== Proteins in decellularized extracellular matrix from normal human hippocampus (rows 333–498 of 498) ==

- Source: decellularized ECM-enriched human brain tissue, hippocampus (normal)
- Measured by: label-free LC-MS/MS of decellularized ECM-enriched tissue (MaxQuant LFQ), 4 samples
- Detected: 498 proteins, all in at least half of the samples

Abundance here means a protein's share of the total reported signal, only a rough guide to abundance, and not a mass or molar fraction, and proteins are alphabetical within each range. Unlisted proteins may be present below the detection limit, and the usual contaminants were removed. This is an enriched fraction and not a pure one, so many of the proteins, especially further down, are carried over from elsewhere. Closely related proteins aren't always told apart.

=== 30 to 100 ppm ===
{"gene_name": "ACTR1A", "protein_id": "P61163", "name": "Alpha-centractin", "known_location": "cytoplasm and cytoskeleton"}
{"gene_name": "AK1", "protein_id": "P00568", "name": "Adenylate kinase isoenzyme 1", "known_location": "cytoplasm"}
{"gene_name": "AK5", "protein_id": "Q9Y6K8", "name": "Adenylate kinase isoenzyme 5", "known_location": "cytoplasm"}
{"gene_name": "AKAP12", "protein_id": "Q02952", "name": "A-kinase anchor protein 12", "known_location": "cytoplasm and cell cortex"}
{"gene_name": "AKR1A1", "protein_id": "P14550", "name": "Aldo-keto reductase family 1 member A1", "known_location": "cytoplasm and cytosol"}
{"gene_name": "ALDOC", "protein_id": "P09972", "name": "Fructose-bisphosphate aldolase C", "known_location": ""}
{"gene_name": "AMPH", "protein_id": "P49418", "name": "Amphiphysin", "known_location": "cytoplasmic vesicle and secretory vesicle"}
{"gene_name": "ANK2", "protein_id": "Q01484", "name": "Ankyrin-2", "known_location": "cytoplasm and cytoskeleton"}
{"gene_name": "ANXA2/ANXA2P2", "protein_id": "P07355", "name": "Annexin A2", "known_location": "secreted and extracellular space"}
{"gene_name": "ANXA5", "protein_id": "P08758", "name": "Annexin A5", "known_location": ""}
{"gene_name": "AP3D1", "protein_id": "O14617", "name": "AP-3 complex subunit delta-1", "known_location": "cytoplasm and Golgi"}
{"gene_name": "ARF6", "protein_id": "P62330", "name": "ADP-ribosylation factor 6", "known_location": "cytoplasm and cytosol"}
{"gene_name": "ATP5F1C", "protein_id": "P36542", "name": "ATP synthase F(1) complex subunit gamma, mitochondrial", "known_location": "mitochondrion"}
{"gene_name": "ATP6V0D1", "protein_id": "P61421", "name": "V-type proton ATPase subunit d 1", "known_location": "membrane and lysosome"}
{"gene_name": "ATP6V1H", "protein_id": "Q9UI12", "name": "V-type proton ATPase subunit H", "known_location": "cytoplasmic vesicle and clathrin-coated vesicle membrane"}
{"gene_name": "CDC42", "protein_id": "P60953", "name": "Cell division control protein 42 homolog", "known_location": "cell membrane and cytoplasm"}
{"gene_name": "CLDN5", "protein_id": "O00501", "name": "Claudin-5", "known_location": "cell junction and tight junction"}
{"gene_name": "CNTNAP1", "protein_id": "P78357", "name": "Contactin-associated protein 1", "known_location": "membrane and cell junction"}
{"gene_name": "COL18A1", "protein_id": "P39060", "name": "Collagen alpha-1(XVIII) chain", "known_location": "secreted and extracellular space"}
{"gene_name": "COPA", "protein_id": "P53621", "name": "Coatomer subunit alpha", "known_location": "cytoplasm and Golgi"}
{"gene_name": "COX6B1", "protein_id": "P14854", "name": "Cytochrome c oxidase subunit 6B1", "known_location": "mitochondrion"}
{"gene_name": "CRYM", "protein_id": "Q14894", "name": "Ketimine reductase mu-crystallin", "known_location": "cytoplasm"}
{"gene_name": "CYCS", "protein_id": "P99999", "name": "Cytochrome c", "known_location": "mitochondrion"}
{"gene_name": "CYFIP1", "protein_id": "Q7L576", "name": "Cytoplasmic FMR1-interacting protein 1", "known_location": "cytoplasm and perinuclear region"}
{"gene_name": "DDX1", "protein_id": "Q92499", "name": "ATP-dependent RNA helicase DDX1", "known_location": "nucleus and cytoplasm"}
{"gene_name": "DHX9", "protein_id": "Q08211", "name": "ATP-dependent RNA helicase A", "known_location": "nucleus and nucleoplasm"}
{"gene_name": "DMD", "protein_id": "P11532", "name": "Dystrophin", "known_location": "cell membrane and sarcolemma"}
{"gene_name": "DNM1L", "protein_id": "O00429", "name": "Dynamin-1-like protein", "known_location": "cytoplasm and cytosol"}
{"gene_name": "DPYSL3", "protein_id": "Q14195", "name": "Dihydropyrimidinase-related protein 3", "known_location": "cytoplasm and cell projection"}
{"gene_name": "DYNC1LI2", "protein_id": "O43237", "name": "Cytoplasmic dynein 1 light intermediate chain 2", "known_location": "cytoplasm and cytoskeleton"}
{"gene_name": "EEF1A2", "protein_id": "Q05639", "name": "Elongation factor 1-alpha 2", "known_location": "endoplasmic reticulum"}
{"gene_name": "EEF1G", "protein_id": "P26641", "name": "Elongation factor 1-gamma", "known_location": ""}
{"gene_name": "ENPP6", "protein_id": "Q6UWR7", "name": "Glycerophosphocholine cholinephosphodiesterase ENPP6", "known_location": "cell membrane"}
{"gene_name": "ERLIN2", "protein_id": "O94905", "name": "Erlin-2", "known_location": "endoplasmic reticulum"}
{"gene_name": "ESYT2", "protein_id": "A0FGR8", "name": "Extended synaptotagmin-2", "known_location": "cell membrane and endoplasmic reticulum"}
{"gene_name": "EZR", "protein_id": "P15311", "name": "Ezrin", "known_location": "apical cell membrane and cell projection"}
{"gene_name": "GANAB", "protein_id": "Q14697", "name": "Neutral alpha-glucosidase AB", "known_location": "endoplasmic reticulum and Golgi"}
{"gene_name": "GDI1", "protein_id": "P31150", "name": "Rab GDP dissociation inhibitor alpha", "known_location": "cytoplasm and Golgi"}
{"gene_name": "GLS", "protein_id": "O94925", "name": "Glutaminase kidney isoform, mitochondrial", "known_location": "mitochondrion and cytoplasm"}
{"gene_name": "GNAQ", "protein_id": "P50148", "name": "Guanine nucleotide-binding protein G(q) subunit alpha", "known_location": "cell membrane and Golgi"}
{"gene_name": "GSN", "protein_id": "P06396", "name": "Gelsolin", "known_location": "cytoplasm and cytoskeleton"}
{"gene_name": "HADHA", "protein_id": "P40939", "name": "Trifunctional enzyme subunit alpha, mitochondrial", "known_location": "mitochondrion"}
{"gene_name": "HSD17B10", "protein_id": "Q99714", "name": "3-hydroxyacyl-CoA dehydrogenase type-2", "known_location": "mitochondrion"}
{"gene_name": "HSD17B12", "protein_id": "Q53GQ0", "name": "Very-long-chain 3-oxoacyl-CoA reductase", "known_location": "endoplasmic reticulum"}
{"gene_name": "HSPA9", "protein_id": "P38646", "name": "Stress-70 protein, mitochondrial", "known_location": "mitochondrion and nucleus"}
{"gene_name": "HSPH1", "protein_id": "Q92598", "name": "Heat shock protein 105 kDa", "known_location": "cytoplasm"}
{"gene_name": "IDH3B", "protein_id": "O43837", "name": "Isocitrate dehydrogenase [NAD] subunit beta, mitochondrial", "known_location": "mitochondrion"}
{"gene_name": "ILK", "protein_id": "Q13418", "name": "Scaffold protein ILK", "known_location": "cell junction and focal adhesion"}
{"gene_name": "IMMT", "protein_id": "Q16891", "name": "MICOS complex subunit MIC60", "known_location": "mitochondrion"}
{"gene_name": "INF2", "protein_id": "Q27J81", "name": "Inverted formin-2", "known_location": "cytoplasm and perinuclear region"}
{"gene_name": "ITIH5", "protein_id": "Q86UX2", "name": "Inter-alpha-trypsin inhibitor heavy chain H5", "known_location": "secreted"}
{"gene_name": "KANK2", "protein_id": "Q63ZY3", "name": "KN motif and ankyrin repeat domain-containing protein 2", "known_location": "cytoplasm and mitochondrion"}
{"gene_name": "KIF5B", "protein_id": "P33176", "name": "Kinesin-1 heavy chain", "known_location": "cytoplasm and cytoskeleton"}
{"gene_name": "KPNB1", "protein_id": "Q14974", "name": "Importin subunit beta-1", "known_location": "cytoplasm and nucleus"}
{"gene_name": "LANCL2", "protein_id": "Q9NS86", "name": "LanC-like protein 2", "known_location": "nucleus and cytoplasm"}
{"gene_name": "LDHB", "protein_id": "P07195", "name": "L-lactate dehydrogenase B chain", "known_location": "cytoplasm and mitochondrion"}
{"gene_name": "LIMS1", "protein_id": "P48059", "name": "LIM and senescent cell antigen-like-containing domain protein 1", "known_location": "cell junction and focal adhesion"}
{"gene_name": "MAP1A", "protein_id": "P78559", "name": "Microtubule-associated protein 1A", "known_location": "cytoplasm and cytoskeleton"}
{"gene_name": "MAP2K1", "protein_id": "Q02750", "name": "Dual specificity mitogen-activated protein kinase kinase 1", "known_location": "cytoplasm and cytoskeleton"}
{"gene_name": "MTCH2", "protein_id": "Q9Y6C9", "name": "Mitochondrial carrier homolog 2", "known_location": "mitochondrion"}
{"gene_name": "MYO1B", "protein_id": "O43795", "name": "Unconventional myosin-Ib", "known_location": ""}
{"gene_name": "MYOF", "protein_id": "Q9NZM1", "name": "Myoferlin", "known_location": "cell membrane and nucleus"}
{"gene_name": "NCAM1", "protein_id": "P13591", "name": "Neural cell adhesion molecule 1", "known_location": "cell membrane and secreted"}
{"gene_name": "NCL", "protein_id": "P19338", "name": "Nucleolin", "known_location": "nucleus and nucleolus"}
{"gene_name": "NDUFA9", "protein_id": "Q16795", "name": "NADH dehydrogenase [ubiquinone] 1 alpha subcomplex subunit 9, mitochondrial", "known_location": "mitochondrion"}
{"gene_name": "NDUFS3", "protein_id": "O75489", "name": "NADH dehydrogenase [ubiquinone] iron-sulfur protein 3, mitochondrial", "known_location": "mitochondrion"}
{"gene_name": "NDUFV1", "protein_id": "P49821", "name": "NADH dehydrogenase [ubiquinone] flavoprotein 1, mitochondrial", "known_location": "mitochondrion"}
{"gene_name": "NES", "protein_id": "P48681", "name": "Nestin", "known_location": ""}
{"gene_name": "NNT", "protein_id": "Q13423", "name": "NAD(P) transhydrogenase, mitochondrial", "known_location": "mitochondrion"}
{"gene_name": "NPM1", "protein_id": "P06748", "name": "Nucleophosmin", "known_location": "nucleus and nucleolus"}
{"gene_name": "OGDH", "protein_id": "Q02218", "name": "2-oxoglutarate dehydrogenase complex component E1", "known_location": "mitochondrion and nucleus"}
{"gene_name": "PARVA", "protein_id": "Q9NVD7", "name": "Alpha-parvin", "known_location": "cell junction and focal adhesion"}
{"gene_name": "PDLIM7", "protein_id": "Q9NR12", "name": "PDZ and LIM domain protein 7", "known_location": "cytoplasm and cytoskeleton"}
{"gene_name": "PHF24", "protein_id": "Q9UPV7", "name": "PHD finger protein 24", "known_location": ""}
{"gene_name": "PHGDH", "protein_id": "O43175", "name": "D-3-phosphoglycerate dehydrogenase", "known_location": ""}
{"gene_name": "PHYHIP", "protein_id": "Q92561", "name": "Phytanoyl-CoA hydroxylase-interacting protein", "known_location": ""}
{"gene_name": "PLAAT3", "protein_id": "P53816", "name": "Phospholipase A and acyltransferase 3", "known_location": "cell membrane and cytoplasm"}
{"gene_name": "PPP2R1A", "protein_id": "P30153", "name": "Serine/threonine-protein phosphatase 2A 65 kDa regulatory subunit A alpha isoform", "known_location": "cytoplasm and nucleus"}
{"gene_name": "PRKACB", "protein_id": "P22694", "name": "cAMP-dependent protein kinase catalytic subunit beta", "known_location": "cytoplasm and cell membrane"}
{"gene_name": "PRKCA", "protein_id": "P17252", "name": "Protein kinase C alpha type", "known_location": "cytoplasm and cell membrane"}
{"gene_name": "PRKDC", "protein_id": "P78527", "name": "DNA-dependent protein kinase catalytic subunit", "known_location": "nucleus and nucleolus"}
{"gene_name": "PTBP1", "protein_id": "P26599", "name": "Polypyrimidine tract-binding protein 1", "known_location": "nucleus"}
{"gene_name": "RAB1B/RAB1A/RAB1C", "protein_id": "Q9H0U4", "name": "Ras-related protein Rab-1B", "known_location": "cytoplasm and membrane"}
{"gene_name": "RAB3A", "protein_id": "P20336", "name": "Ras-related protein Rab-3A", "known_location": "cytoplasm and cytosol"}
{"gene_name": "RASIP1", "protein_id": "Q5U651", "name": "Ras-interacting protein 1", "known_location": "cytoplasm and perinuclear region"}
{"gene_name": "RHOC/RHOA", "protein_id": "P08134", "name": "Rho-related GTP-binding protein RhoC", "known_location": "cell membrane and cleavage furrow"}
{"gene_name": "RPL13A", "protein_id": "P40429", "name": "Large ribosomal subunit protein uL13", "known_location": "cytoplasm"}
{"gene_name": "RPN2", "protein_id": "P04844", "name": "Dolichyl-diphosphooligosaccharide--protein glycosyltransferase subunit 2", "known_location": "endoplasmic reticulum"}
{"gene_name": "RPS2", "protein_id": "P15880", "name": "Small ribosomal subunit protein uS5", "known_location": "cytoplasm and nucleus"}
{"gene_name": "RRAS", "protein_id": "P10301", "name": "Ras-related protein R-Ras", "known_location": "cell membrane"}
{"gene_name": "SAMM50", "protein_id": "Q9Y512", "name": "Sorting and assembly machinery component 50 homolog", "known_location": "mitochondrion and cytoplasm"}
{"gene_name": "SDCBP", "protein_id": "O00560", "name": "Syntenin-1", "known_location": "cell junction and focal adhesion"}
{"gene_name": "SEPTIN8", "protein_id": "Q92599", "name": "Septin-8", "known_location": "cytoplasm and cytoskeleton"}
{"gene_name": "SFXN1", "protein_id": "Q9H9B4", "name": "Sideroflexin-1", "known_location": "mitochondrion"}
{"gene_name": "SIRT2", "protein_id": "Q8IXJ6", "name": "NAD-dependent protein deacetylase sirtuin-2", "known_location": "nucleus and cytoplasm"}
{"gene_name": "SLC12A5", "protein_id": "Q9H2X9", "name": "Solute carrier family 12 member 5", "known_location": "cell membrane and cell projection"}
{"gene_name": "SLC25A22", "protein_id": "Q9H936", "name": "Mitochondrial glutamate carrier 1", "known_location": "mitochondrion"}
{"gene_name": "SNAP91", "protein_id": "O60641", "name": "Clathrin coat assembly protein AP180", "known_location": "cell membrane and membrane"}
{"gene_name": "SRI", "protein_id": "P30626", "name": "Sorcin", "known_location": "cytoplasm and sarcoplasmic reticulum membrane"}
{"gene_name": "SYNM", "protein_id": "O15061", "name": "Synemin", "known_location": "cytoplasm and cytoskeleton"}
{"gene_name": "TAGLN3", "protein_id": "Q9UI15", "name": "Transgelin-3", "known_location": ""}
{"gene_name": "TGFB1I1", "protein_id": "O43294", "name": "Transforming growth factor beta-1-induced transcript 1 protein", "known_location": "cell junction and focal adhesion"}
{"gene_name": "TPI1", "protein_id": "P60174", "name": "Triosephosphate isomerase", "known_location": "cytoplasm"}
{"gene_name": "TPP1", "protein_id": "O14773", "name": "Tripeptidyl-peptidase 1", "known_location": "lysosome and melanosome"}
{"gene_name": "TUBA8", "protein_id": "Q9NY65", "name": "Tubulin alpha-8 chain", "known_location": "cytoplasm and cytoskeleton"}
{"gene_name": "U2AF2", "protein_id": "P26368", "name": "Splicing factor U2AF 65 kDa subunit", "known_location": "nucleus"}
{"gene_name": "UBA1", "protein_id": "P22314", "name": "Ubiquitin-like modifier-activating enzyme 1", "known_location": "cytoplasm and mitochondrion"}
{"gene_name": "UQCRFS1/UQCRFS1P1", "protein_id": "P47985", "name": "Cytochrome b-c1 complex subunit Rieske, mitochondrial", "known_location": "mitochondrion"}
{"gene_name": "USO1", "protein_id": "O60763", "name": "General vesicular transport factor p115", "known_location": "cytoplasm and cytosol"}
{"gene_name": "VCL", "protein_id": "P18206", "name": "Vinculin", "known_location": "cell membrane and cell junction"}
{"gene_name": "XPO1", "protein_id": "O14980", "name": "Exportin-1", "known_location": "cytoplasm and nucleus"}
{"gene_name": "XRCC5", "protein_id": "P13010", "name": "X-ray repair cross-complementing protein 5", "known_location": "nucleus and nucleolus"}
{"gene_name": "XRCC6", "protein_id": "P12956", "name": "X-ray repair cross-complementing protein 6", "known_location": "nucleus and chromosome"}

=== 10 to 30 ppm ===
{"symbol": "AARS1", "accession": "P49588", "name": "Alanine--tRNA ligase, cytoplasmic", "known_location": "cytoplasm and nucleus"}
{"symbol": "ABCG2", "accession": "Q9UNQ0", "name": "Broad substrate specificity ATP-binding cassette transporter ABCG2", "known_location": "cell membrane and apical cell membrane"}
{"symbol": "ACLY", "accession": "P53396", "name": "ATP-citrate synthase", "known_location": "cytoplasm and cytosol"}
{"symbol": "ACSL3", "accession": "O95573", "name": "Fatty acid CoA ligase Acsl3", "known_location": "mitochondrion and peroxisome"}
{"symbol": "ACTR3", "accession": "P61158", "name": "Actin-related protein 3", "known_location": "cytoplasm and cytoskeleton"}
{"symbol": "ANP32E", "accession": "Q9BTT0", "name": "Acidic leucine-rich nuclear phosphoprotein 32 family member E", "known_location": "cytoplasm and nucleus"}
{"symbol": "AP2A2", "accession": "O94973", "name": "AP-2 complex subunit alpha-2", "known_location": "cell membrane and membrane"}
{"symbol": "ARCN1", "accession": "P48444", "name": "Coatomer subunit delta", "known_location": "cytoplasm and Golgi"}
{"symbol": "ARHGEF2", "accession": "Q92974", "name": "Rho guanine nucleotide exchange factor 2", "known_location": "cytoplasm and cytoskeleton"}
{"symbol": "ATP5PO", "accession": "P48047", "name": "ATP synthase peripheral stalk subunit OSCP, mitochondrial", "known_location": "mitochondrion"}
{"symbol": "CCT2", "accession": "P78371", "name": "T-complex protein 1 subunit beta", "known_location": "cytoplasm"}
{"symbol": "CCT6A", "accession": "P40227", "name": "T-complex protein 1 subunit zeta", "known_location": "cytoplasm"}
{"symbol": "CCT7", "accession": "Q99832", "name": "T-complex protein 1 subunit eta", "known_location": "cytoplasm"}
{"symbol": "CDC37", "accession": "Q16543", "name": "Hsp90 co-chaperone Cdc37", "known_location": "cytoplasm"}
{"symbol": "CDS2", "accession": "O95674", "name": "Phosphatidate cytidylyltransferase 2", "known_location": "endoplasmic reticulum"}
{"symbol": "CMPK1", "accession": "P30085", "name": "UMP-CMP kinase", "known_location": "nucleus and cytoplasm"}
{"symbol": "CNN3", "accession": "Q15417", "name": "Calponin-3", "known_location": ""}
{"symbol": "COMT", "accession": "P21964", "name": "Catechol O-methyltransferase", "known_location": "cytoplasm and cell membrane"}
{"symbol": "DBN1", "accession": "Q16643", "name": "Drebrin", "known_location": "cytoplasm and cell projection"}
{"symbol": "EIF5A/EIF5A2/EIF5AL1", "accession": "P63241", "name": "Eukaryotic translation initiation factor 5A-1", "known_location": "cytoplasm and nucleus"}
{"symbol": "EMILIN3", "accession": "Q9NT22", "name": "EMILIN-3", "known_location": "secreted and extracellular space"}
{"symbol": "GART", "accession": "P22102", "name": "Trifunctional purine biosynthetic protein adenosine-3", "known_location": ""}
{"symbol": "GCN1", "accession": "Q92616", "name": "Stalled ribosome sensor GCN1", "known_location": "cytoplasm"}
{"symbol": "GDAP1L1", "accession": "Q96MZ0", "name": "Ganglioside-induced differentiation-associated protein 1-like 1", "known_location": ""}
{"symbol": "GNL1", "accession": "P36915", "name": "Guanine nucleotide-binding protein-like 1", "known_location": ""}
{"symbol": "IARS2", "accession": "Q9NSE4", "name": "Isoleucine--tRNA ligase, mitochondrial", "known_location": "mitochondrion"}
{"symbol": "KANK3", "accession": "Q6NY19", "name": "KN motif and ankyrin repeat domain-containing protein 3", "known_location": ""}
{"symbol": "KLC1", "accession": "Q07866", "name": "Kinesin light chain 1", "known_location": "cell projection and growth cone"}
{"symbol": "LGALS1", "accession": "P09382", "name": "Galectin-1", "known_location": "secreted and extracellular space"}
{"symbol": "LONP1", "accession": "P36776", "name": "Lon protease homolog, mitochondrial", "known_location": "mitochondrion"}
{"symbol": "MACROH2A1", "accession": "O75367", "name": "Core histone macro-H2A.1", "known_location": "nucleus and chromosome"}
{"symbol": "MAP2K4", "accession": "P45985", "name": "Dual specificity mitogen-activated protein kinase kinase 4", "known_location": "cytoplasm and nucleus"}
{"symbol": "OLA1", "accession": "Q9NTK5", "name": "Obg-like ATPase 1", "known_location": "cytoplasm and nucleus"}
{"symbol": "OPTN", "accession": "Q96CV9", "name": "Optineurin", "known_location": "cytoplasm and perinuclear region"}
{"symbol": "PEA15", "accession": "Q15121", "name": "Astrocytic phosphoprotein PEA-15", "known_location": "cytoplasm"}
{"symbol": "PPP3R1", "accession": "P63098", "name": "Calcineurin subunit B type 1", "known_location": "cytoplasm and cytosol"}
{"symbol": "PRNP", "accession": "P04156", "name": "Major prion protein", "known_location": "cell membrane and Golgi"}
{"symbol": "PSMD12", "accession": "O00232", "name": "26S proteasome non-ATPase regulatory subunit 12", "known_location": ""}
{"symbol": "PTPA", "accession": "Q15257", "name": "Serine/threonine-protein phosphatase 2A activator", "known_location": "cytoplasm and nucleus"}
{"symbol": "RCN2", "accession": "Q14257", "name": "Reticulocalbin-2", "known_location": "endoplasmic reticulum"}
{"symbol": "RPLP0/RPLP0P6", "accession": "P05388", "name": "Large ribosomal subunit protein uL10", "known_location": "nucleus and cytoplasm"}
{"symbol": "RPS7", "accession": "P62081", "name": "Small ribosomal subunit protein eS7", "known_location": "cytoplasm and cytoskeleton"}
{"symbol": "RTN4", "accession": "Q9NQC3", "name": "Reticulon-4", "known_location": "endoplasmic reticulum and cell membrane"}
{"symbol": "STAT1", "accession": "P42224", "name": "Signal transducer and activator of transcription 1-alpha/beta", "known_location": "cytoplasm and nucleus"}
{"symbol": "TAGLN2", "accession": "P37802", "name": "Transgelin-2", "known_location": ""}
{"symbol": "VCP", "accession": "P55072", "name": "Transitional endoplasmic reticulum ATPase", "known_location": "cytoplasm and cytosol"}

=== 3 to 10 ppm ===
{"gene_name": "DLAT", "accession": "P10515", "protein": "Dihydrolipoyllysine-residue acetyltransferase component of pyruvate dehydrogenase complex, mitochondrial", "known_location": "mitochondrion"}
{"gene_name": "HYOU1", "accession": "Q9Y4L1", "protein": "Hypoxia up-regulated protein 1", "known_location": "endoplasmic reticulum"}
{"gene_name": "ITCH/WWP1", "accession": "Q96J02", "protein": "E3 ubiquitin-protein ligase Itchy homolog", "known_location": "cell membrane and cytoplasm"}
{"gene_name": "MPP2/PALS2", "accession": "Q14168", "protein": "MAGUK p55 subfamily member 2", "known_location": "cytoplasm and cytoskeleton"}
{"gene_name": "RPL9", "accession": "P32969", "protein": "Large ribosomal subunit protein uL6", "known_location": "cytoplasm"}
{"gene_name": "TNPO3", "accession": "Q9Y5L0", "protein": "Transportin-3", "known_location": "nucleus and cytoplasm"}
{"gene_name": "TRIM25", "accession": "Q14258", "protein": "E3 ubiquitin/ISG15 ligase TRIM25", "known_location": "cytoplasm and stress granule"}